Abcc9, ATP-binding cassette sub-family C member 9, Mus musculus

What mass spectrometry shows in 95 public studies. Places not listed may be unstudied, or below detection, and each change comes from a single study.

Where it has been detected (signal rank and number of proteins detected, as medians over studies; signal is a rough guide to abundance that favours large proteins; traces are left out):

quadriceps muscle [rank 770 of 3100 (3 studies, 510 to 1600)]
heart left ventricle [rank 1100 of 4600 (4 studies, 760 to 1700)]
cardiomyocytes [rank 710 of 1800 (3 studies, 640 to 830)]
extensor digitorum longus muscle [rank 1100 of 3400 (2 studies, 980 to 1200)]
pancreatic islets [rank 1700 of 7200 (2 studies, 1500 to 1900)]
cerebral microvessels [rank 990 of 2300 (1 study)]
diaphragm [rank 1600 of 6100 (1 study)]
skeletal muscle [rank 1200 of 3300 (11 studies, middle half 990 to 1400)]
right ventricle [rank 1500 of 4900 (3 studies, 1300 to 2600)]
heart [rank 1500 of 4400 (23 studies, middle half 1200 to 1900)]
left ventricle [rank 1600 of 4900 (4 studies, 1300 to 2900)]
fetal liver HSPCs [rank 1400 of 3800 (1 study)]
triceps brachii muscle [rank 1100 of 2000 (1 study)]
tibialis anterior muscle [rank 1200 of 2500 (2 studies, 1100 to 1300)]
muscle [rank 1500 of 3500 (2 studies, 1300 to 1700)]
gastrocnemius muscle [rank 1600 of 3800 (4 studies, 1300 to 1700)]
thoracic aorta [rank 2300 of 7900 (1 study)]
aorta [rank 1900 of 4600 (2 studies, 1200 to 2600)]
flexor digitorum brevis muscle [rank 1100 of 1700 (1 study)]
heart infarct border zone [rank 1600 of 2900 (1 study)]
soleus muscle [rank 2300 of 4900 (4 studies, 1900 to 2600)]
brain endothelial cells [rank 3100 of 6400 (2 studies, 2900 to 3300)]
liver [rank 3400 of 7200 (15 studies, middle half 2900 to 4200)]
spleen [rank 4300 of 8800 (2 studies, 3900 to 4800)]
brain [rank 4000 of 7500 (3 studies, 3900 to 7000)]
brown adipose tissue [rank 4100 of 6100 (3 studies, 2800 to 5300)]
kidney [rank 4600 of 7300 (2 studies, 2700 to 6400)]
subcutaneous adipose tissue [rank 5500 of 8700 (1 study)]
visceral adipose tissue [rank 5800 of 8700 (1 study)]
striatum [rank 6100 of 8800 (1 study)]

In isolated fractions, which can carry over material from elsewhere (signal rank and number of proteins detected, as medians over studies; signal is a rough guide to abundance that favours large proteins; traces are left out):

skeletal muscle, integral membranes [rank 120 of 1100 (1 study)]
gastrocnemius muscle, soluble fraction [rank 420 of 4300 (1 study)]
heart, membranes [rank 650 of 4900 (1 study)]
heart, decellularized extracellular matrix [rank 540 of 2600 (1 study)]
heart left ventricle, soluble fraction [rank 1500 of 5500 (1 study)]

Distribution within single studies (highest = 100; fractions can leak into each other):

left ventricle 100, right ventricle 81, left atrium 25, right atrium 6
liver 100, kidney 51, brain 43

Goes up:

interscapular brown adipose tissue of mice; high-fat diet vs normal chow diet: 1.7× (n=4)
liver of mice; advanced NASH (fibrotic) vs normal: 1.6× (n=8)
liver of adult male CD2F1 mice; C26 tumour-bearing cachexia vs PBS control, both vehicle-treated: 1.6× (n=4)
liver of mice; treadmill exercise training vs sedentary, both on a high-fat diet: 1.6× (n=8)
back skin of adult mice; cligosiban vs vehicle gel, both with imiquimod: 1.5× (n=6)

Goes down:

decellularized extracellular matrix of colon from mice; DSS colitis day 80 vs healthy: 2.8× (n=5)
gastrocnemius muscle of adult male mice; COX10 knockout vs wild type: 2.3× (n=3)
heart tissue of mice; heterozygous Chchd10 mutant knock-in vs wild type: 1.9× (n=4)
heart of young mice; cardiac-specific Cox10 knockout vs wild type: 1.5× (n=5)
hearts of mice; AAV wild-type Rbm20 vs PBS, in wild-type mice: 2× (n=4)
hearts of mice; Rbm20-R636Q homozygous (DCM) vs wild type, both given PBS: 1.5× (n=4)
livers of adult female mice after 24 h fasting; hepatocyte Tsc1 knockout with RagA GTP vs wild type: 1.3× (n=4)
right ventricle of mice; Pkp2 conditional knockout vs control: 1.5× (n=5)
tibialis anterior skeletal muscle of adult mice; p300/CBP double knockout (day 5) vs wild type: 1.3× (n=3)
spleen of C57BL/6J mice; 4 weeks vs 1 week of age: 1.7× (n=10)
triceps muscle of mice; exercise training vs sedentary: 1.6× (n=5)

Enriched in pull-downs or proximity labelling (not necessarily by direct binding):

streptavidin pull-downs from sternocleidomastoid muscle of biotin-injected mice; neurofascin-155-TurboID proximity labelling vs no-TurboID control: quantified only in Nfasc-TurboID (n=2)

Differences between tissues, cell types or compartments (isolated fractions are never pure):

Mus musculus; brain capillary fraction vs whole brain lysate: 15× higher (n=4)
heart tissue of mice; left atrium vs left ventricle: 3.7× lower (n=3)
Mus musculus; liver vs brain: 2.3× higher (n=2)
Mus musculus membranes; lung vs liver: 2.2× lower (n=3)
heart tissue of mice; right atrium vs right ventricle: 13× lower (n=3)